Title: CTHT_0031220 (Translation machinery-associated protein 20) in Chaetomium thermophilum

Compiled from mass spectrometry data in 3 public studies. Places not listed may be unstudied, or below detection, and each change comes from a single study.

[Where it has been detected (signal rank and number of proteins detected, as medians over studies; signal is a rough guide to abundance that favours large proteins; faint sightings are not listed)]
cultured cells	#550 of 5000 (1 study)
mycelium	#1600 of 3700 (1 study)

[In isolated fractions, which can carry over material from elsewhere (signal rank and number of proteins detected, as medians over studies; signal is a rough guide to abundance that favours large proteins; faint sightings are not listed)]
cultured cells, high-molecular-weight SEC fractions	#450 of 3000 (1 study)